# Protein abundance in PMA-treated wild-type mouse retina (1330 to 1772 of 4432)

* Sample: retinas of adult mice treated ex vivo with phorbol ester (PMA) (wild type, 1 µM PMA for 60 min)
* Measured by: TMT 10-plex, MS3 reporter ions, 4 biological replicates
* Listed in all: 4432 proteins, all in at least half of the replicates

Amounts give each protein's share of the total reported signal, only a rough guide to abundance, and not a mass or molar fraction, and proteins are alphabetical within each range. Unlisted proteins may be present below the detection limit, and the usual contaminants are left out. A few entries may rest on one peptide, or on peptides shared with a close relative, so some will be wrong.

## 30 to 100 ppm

| gene name | accession |
| --- | --- |
| Aarsd1 | Q3THG9 |
| Abat | P61922 |
| Abhd10 | Q6PE15 |
| Abhd12 | Q99LR1 |
| Abi1 | Q8CBW3 |
| Acadl | P51174 |
| Acot9 | Q9R0X4 |
| Acsl6 | Q91WC3 |
| Actr3 | Q99JY9 |
| Acyp1 | P56376 |
| Acyp2 | P56375 |
| Add2 | Q9QYB8 |
| Add3 | Q9QYB5 |
| Adgrb1 | Q3UHD1 |
| Adrm1 | Q9JKV1 |
| Agk | Q9ESW4 |
| Agpat3 | Q9D517 |
| Aipl1 | Q924K1 |
| Ajm1 | A2AJA9 |
| Ak3 | Q9WTP7 |
| Akap12 | Q9WTQ5 |
| Akap7 | Q7TN79 |
| Akr1a1 | Q9JII6 |
| Akr7a2 | Q8CG76 |
| Aldh1a1 | P24549 |
| Aldh2 | P47738 |
| Aldh4a1 | Q8CHT0 |
| Aldh7a1 | Q9DBF1 |
| Ankrd17 | Q99NH0 |
| Ankrd54 | Q91WK7 |
| Arcn1 | Q5XJY5 |
| Arfgap1 | Q9EPJ9 |
| Arfgap2 | Q99K28 |
| Arhgap32 | Q811P8 |
| Arhgef1 | Q61210 |
| Arid1a | A2BH40 |
| Ark2n | Q8BH50 |
| Armc10 | Q9D0L7 |
| Arpp19 | P56212 |
| Ass1 | P16460 |
| Atp2b4 | Q6Q477 |
| Atp2c1 | Q80XR2 |
| Atp5mf | P56135 |
| Atxn2 | O70305 |
| Bacc1 | Q9DCT6 |
| Bbs4 | Q8C1Z7 |
| Bcam | Q9R069 |
| Bcl7b | Q921K9 |
| Bcr | Q6PAJ1 |
| Bdh1 | Q80XN0 |
| Bod1l | E9Q6J5 |
| Bpgm | P15327 |
| Brd2 | Q7JJ13 |
| Brix1 | Q9DCA5 |
| Bud13 | Q8R149 |
| Bud23 | Q9CY21 |
| Ca14 | Q9WVT6 |
| Calcoco1 | Q8CGU1 |
| Camk2g | Q923T9 |
| Cbx5 | Q61686 |
| Ccdc47 | Q9D024 |
| Ccdc51 | Q3URS9 |
| Ccdc59 | Q8R2N0 |
| Ccdc85c | E9Q6B2 |
| Ccsap | Q8QZT2 |
| Cdc42bpb | Q7TT50 |
| Cep170 | Q6A065 |
| Cep290 | Q6A078 |
| Cfap36 | Q8C6E0 |
| Cfl2 | P45591 |
| Cgn | P59242 |
| Chchd5 | Q9CQP3 |
| Chd8 | Q09XV5 |
| Chmp1a | Q921W0 |
| Chmp1b1 | Q99LU0 |
| Chmp2a | Q9DB34 |
| Clasp1 | Q80TV8 |
| Clasrp | Q8CFC7 |
| Clybl | Q8R4N0 |
| Cmc1 | Q9CPZ8 |
| Cndp2 | Q9D1A2 |
| Cnst | Q8CBC4 |
| Cntn1 | P12960 |
| Coa7 | Q921H9 |
| Cops3 | O88543 |
| Cplx1 | P63040 |
| Cpne6 | Q9Z140 |
| Creld1 | Q91XD7 |
| Crk | Q64010 |
| Crnkl1 | P63154 |
| Cryab | P23927 |
| Csnk2a1 | Q60737 |
| Csrp1 | P97315 |
| Cstf2 | Q8BIQ5 |
| Cstf3 | Q99LI7 |
| Ctbp1 | O88712 |
| Ctdp1 | Q7TSG2 |
| Ctnna2 | Q61301 |
| Ctnnbl1 | Q9CWL8 |
| Cuedc2 | Q9CXX9 |
| Cul3 | Q9JLV5 |
| Custos | Q3UY34 |
| Cwc27 | Q3TKY6 |
| Cxxc5 | Q91WA4 |
| Cyb5a | P56395 |
| Dars1 | Q922B2 |
| Dcakd | Q8BHC4 |
| Dct | P29812 |
| Dctn6 | Q9WUB4 |
| Ddx39b | Q9Z1N5 |
| Derpc | P0CG14 |
| Dgke | Q9R1C6 |
| Dhx15 | O35286 |
| Dhx30 | Q99PU8 |
| Dlg2 | Q91XM9 |
| Dlgap1 | Q9D415 |
| Dmap1 | Q9JI44 |
| Dmxl2 | Q8BPN8 |
| Dnajb11 | Q99KV1 |
| Dnajc7 | Q9QYI3 |
| Dnm1l | Q8K1M6 |
| Dnmt1 | P13864 |
| Dnmt3a | O88508 |
| Dnpep | Q9Z2W0 |
| Dpf2 | Q61103 |
| Dpy30 | Q99LT0 |
| Dtd2 | Q8BHA3 |
| Dus3l | Q91XI1 |
| Dusp3 | Q9D7X3 |
| Dync1i1 | O88485 |
| Dync1i2 | O88487 |
| Dynll2 | Q9D0M5 |
| Ebna1bp2 | Q9D903 |
| Eif1a | Q60872 |
| Eif2s3x | Q9Z0N1 |
| Eif3d | O70194 |
| Eif4g2 | Q62448 |
| Eif4g3 | Q80XI3 |
| Emb | P21995 |
| Eml1 | Q05BC3 |
| Epb41l5 | Q8BGS1 |
| Eps15l1 | Q60902 |
| Esf1 | Q3V1V3 |
| Ethe1 | Q9DCM0 |
| Exosc6 | Q8BTW3 |
| Fahd1 | Q8R0F8 |
| Fam3c | Q91VU0 |
| Fam50a | Q9WV03 |
| Farsb | Q9WUA2 |
| Fdps | Q920E5 |
| Fdx2 | Q9CPW2 |
| Fen1 | P39749 |
| Fn3krp | Q8K274 |
| Fundc2 | Q9D6K8 |
| Fyco1 | Q8VDC1 |
| Gad1 | P48318 |
| Gdi2 | Q61598 |
| Gfra1 | P97785 |
| Gfra2 | O08842 |
| Glrx5 | Q80Y14 |
| Gls | D3Z7P3 |
| Gna11 | P21278 |
| Gnat2 | P50149 |
| Gng11 | P61953 |
| Golga4 | Q91VW5 |
| Gpam | Q61586 |
| Gpatch11 | Q3UFS4 |
| Gpm6a | P35802 |
| Gpx1 | P11352 |
| Grhpr | Q91Z53 |
| Grip1 | Q925T6 |
| Gspt1 | Q8R050 |
| Gsta4 | P24472 |
| Gstm1 | P10649 |
| Gstt1 | Q64471 |
| Gtf3c2 | Q8BL74 |
| Gtf3c5 | Q8R2T8 |
| Guca1a | P43081 |
| H2ac21 | Q64522 |
| Hadh | Q61425 |
| Hadhb | Q99JY0 |
| Hip1r | Q9JKY5 |
| Hmgcl | P38060 |
| Hnrnpll | Q921F4 |
| Hras | Q61411 |
| Hsd17b8 | P50171 |
| Hspa1a | Q61696 |
| Htatsf1 | Q8BGC0 |
| Htra2 | Q9JIY5 |
| Igsf21 | Q7TNR6 |
| Impact | O55091 |
| Insyn2a | Q3USH1 |
| Ipo7 | Q9EPL8 |
| Iqsec1 | Q8R0S2 |
| Iscu | Q9D7P6 |
| Isoc2a | P85094 |
| Ist1 | Q9CX00 |
| Isyna1 | Q9JHU9 |
| Itgb1 | P09055 |
| Kiaa1549 | Q68FD9 |
| Klc4 | Q9DBS5 |
| Kmt2a | P55200 |
| Kmt5c | Q6Q783 |
| Krr1 | Q8BGA5 |
| Ksr1 | Q61097 |
| Lama1 | P19137 |
| Lap3 | Q9CPY7 |
| Lemd3 | Q9WU40 |
| Lgalsl | Q8VED9 |
| Lrit1 | Q8K099 |
| Lsm2 | O35900 |
| Mab21l1 | O70299 |
| Maged1 | Q9QYH6 |
| Magi3 | Q9EQJ9 |
| Map1lc3a | Q91VR7 |
| Mapk13 | Q9Z1B7 |
| Mapre1 | Q61166 |
| Mapre2 | Q8R001 |
| Mark2 | Q05512 |
| Mbnl1 | Q9JKP5 |
| Mdc1 | Q5PSV9 |
| Me1 | P06801 |
| Micu1 | Q8VCX5 |
| Mif | P34884 |
| Mlf2 | Q99KX1 |
| Mmtag2 | Q99LX5 |
| Morc2a | Q69ZX6 |
| Mpst | Q99J99 |
| Mrpl2 | Q9D773 |
| Mrpl32 | Q9DCI9 |
| Mrpl43 | Q99N89 |
| Mrpl50 | Q8VDT9 |
| Mrps31 | Q61733 |
| Mrps34 | Q9JIK9 |
| Mrps5 | Q99N87 |
| Msh6 | P54276 |
| Mt2 | P02798 |
| Mtch2 | Q791V5 |
| Mtcl1 | Q3UHU5 |
| Mthfd1 | Q922D8 |
| Myh11 | O08638 |
| Myl12b | Q3THE2 |
| Naa50 | Q6PGB6 |
| Naca | P70670 |
| Nae1 | Q8VBW6 |
| Nap1l4 | Q78ZA7 |
| Napb | P28663 |
| Naxe | Q8K4Z3 |
| Ncald | Q91X97 |
| Ncam2 | O35136 |
| Ncoa2 | Q61026 |
| Ncoa5 | Q91W39 |
| Ndufaf4 | Q9D1H6 |
| Ndufb6 | Q3UIU2 |
| Ndufb9 | Q9CQJ8 |
| Ndufs3 | Q9DCT2 |
| Ndufs8 | Q8K3J1 |
| Nefh | P19246 |
| Nenf | Q9CQ45 |
| Nfia | Q02780 |
| Nit2 | Q9JHW2 |
| Nme1 | P15532 |
| Nme2 | Q01768 |
| Nol4l | Q6DIB4 |
| Nosip | Q9D6T0 |
| Nucb2 | P81117 |
| Nudt21 | Q9CQF3 |
| Oat | P29758 |
| Optn | Q8K3K8 |
| Otud4 | B2RRE7 |
| Pawr | Q925B0 |
| Pbrm1 | Q8BSQ9 |
| Pc | Q05920 |
| Pcmtd2 | Q8BHD8 |
| Pcsk1n | Q9QXV0 |
| Pdcd6ip | Q9WU78 |
| Pdlim3 | O70209 |
| Pdlim4 | P70271 |
| Pdxp | P60487 |
| Pdzd11 | Q9CZG9 |
| Pfdn5 | Q9WU28 |
| Pgm1 | Q9D0F9 |
| Pgp | Q8CHP8 |
| Phf8 | Q80TJ7 |
| Picalm | Q7M6Y3 |
| Pip4k2b | Q80XI4 |
| Pitpnb | P53811 |
| Pkp4 | Q68FH0 |
| Plpbp | Q9Z2Y8 |
| Ppm1g | Q61074 |
| Ppp1r11 | Q8K1L5 |
| Ppp1r8 | Q8R3G1 |
| Ppp5c | Q60676 |
| Prkaca | P05132 |
| Prkar1a | Q9DBC7 |
| Prkar2a | P12367 |
| Prox1 | P48437 |
| Prp4k | Q61136 |
| Prxl2a | Q9CYH2 |
| Psap | Q61207 |
| Psmc3 | O88685 |
| Ptma | P26350 |
| Pycr2 | Q922Q4 |
| Pym1 | Q8CHP5 |
| Q80X32 | Q80X32 |
| Rab2a | P53994 |
| Rab5b | P61021 |
| Rad23b | P54728 |
| Rars1 | Q9D0I9 |
| Rbbp4 | Q60972 |
| Rbm12 | Q8R4X3 |
| Rbm22 | Q8BHS3 |
| Rbm33 | Q9CXK9 |
| Rbm42 | Q91V81 |
| Rbm5 | Q91YE7 |
| Rbx1 | P62878 |
| Rcc2 | Q8BK67 |
| Reps1 | O54916 |
| Rfc1 | P35601 |
| Rims1 | Q99NE5 |
| Rims2 | Q9EQZ7 |
| Rnf214 | Q8BFU3 |
| Rock2 | P70336 |
| Rpl22 | P67984 |
| Rplp0 | P14869 |
| Rps3 | P62908 |
| Rrp8 | Q9DB85 |
| Rrp9 | Q91WM3 |
| Rtf1 | A2AQ19 |
| Ruvbl2 | Q9WTM5 |
| Samd14 | Q8K070 |
| Samd7 | Q8C8Y5 |
| Sap30bp | Q02614 |
| Scaf8 | Q6DID3 |
| Scube2 | Q9JJS0 |
| Sdhaf1 | Q3U276 |
| Sdhaf2 | Q8C6I2 |
| Sdhaf4 | Q8BTE0 |
| Sec22b | O08547 |
| Sec31a | Q3UPL0 |
| Sephs2 | P97364 |
| Sf3a3 | Q9D554 |
| Sf3b5 | Q923D4 |
| Sh3gl1 | Q62419 |
| Sh3glb2 | Q8R3V5 |
| Sipa1l3 | G3X9J0 |
| Sirpa | P97797 |
| Slc16a3 | P57787 |
| Slc25a1 | Q8JZU2 |
| Slc25a23 | Q6GQS1 |
| Slc27a4 | Q91VE0 |
| Slc2a1 | P17809 |
| Slc39a6 | Q8C145 |
| Slc4a7 | Q8BTY2 |
| Slu7 | Q8BHJ9 |
| Smad2 | Q62432 |
| Smap2 | Q7TN29 |
| Smarcd2 | Q99JR8 |
| Smu1 | Q3UKJ7 |
| Snd1 | Q78PY7 |
| Snrnp200 | Q6P4T2 |
| Snrnp27 | Q8K194 |
| Snx2 | Q9CWK8 |
| Snx3 | O70492 |
| Snx6 | Q6P8X1 |
| Sorbs1 | Q62417 |
| Sord | Q64442 |
| Spag9 | Q58A65 |
| Spart | Q8R1X6 |
| Spats2 | Q8K1N4 |
| Sri | Q6P069 |
| Srp54 | P14576 |
| Srsf9 | Q9D0B0 |
| Ss18 | Q62280 |
| Ss18l1 | Q8BW22 |
| Ssbp1 | Q9CYR0 |
| St3gal4 | Q91Y74 |
| Stac2 | Q8R1B0 |
| Stk39 | Q9Z1W9 |
| Strap | Q9Z1Z2 |
| Stt3b | Q3TDQ1 |
| Stx7 | O70439 |
| Sympk | Q80X82 |
| Syp | Q62277 |
| Tacc1 | Q6Y685 |
| Tagln3 | Q9R1Q8 |
| Tars3 | Q8BLY2 |
| Tceal1 | Q921P9 |
| Tceal5 | Q8CCT4 |
| Tdg | P56581 |
| Thap11 | Q9JJD0 |
| Thop1 | Q8C1A5 |
| Timm8b | P62077 |
| Timm9 | Q9WV98 |
| Tmem109 | Q3UBX0 |
| Tmem263 | Q9DAM7 |
| Tmsb10 | Q6ZWY8 |
| Tmx1 | Q8VBT0 |
| Tnr | Q8BYI9 |
| Tnrc6b | Q8BKI2 |
| Tpd52l2 | Q9CYZ2 |
| Tpt1 | P63028 |
| Trafd1 | Q3UDK1 |
| Trmt112 | Q9DCG9 |
| Tsg101 | Q61187 |
| Tsn | Q62348 |
| Ttc9c | Q810A3 |
| Ttn | A2ASS6 |
| Ttr | P07309 |
| Tub | P50586 |
| Tut1 | Q8R3F9 |
| Txlna | Q6PAM1 |
| Txndc12 | Q9CQU0 |
| Ube2d3 | P61079 |
| Ubl4a | P21126 |
| Ubl5 | Q9EPV8 |
| Ubxn7 | Q6P5G6 |
| Upf1 | Q9EPU0 |
| Usp19 | Q3UJD6 |
| Usp49 | Q6P9L4 |
| Vasp | P70460 |
| Vax2 | Q9WTP9 |
| Vdac3 | Q60931 |
| Vps29 | Q9QZ88 |
| Vps72 | Q62481 |
| Wasf1 | Q8R5H6 |
| Wasf3 | Q8VHI6 |
| Wdr37 | Q8CBE3 |
| Wdr7 | Q920I9 |
| Wdr82 | Q8BFQ4 |
| Xpo5 | Q924C1 |
| Ykt6 | Q9CQW1 |
| Ylpm1 | Q9R0I7 |
| Ywhag | P61982 |
| Zcchc8 | Q9CYA6 |
| Zfp28 | P10078 |
| Zkscan1 | Q8BGS3 |
| Znf24 | Q91VN1 |
| Znf629 | Q6A085 |
| Znf672 | Q99LH4 |
| Znf768 | Q8R0T2 |
| Znf830 | Q8R1N0 |
| Zscan21 | Q07231 |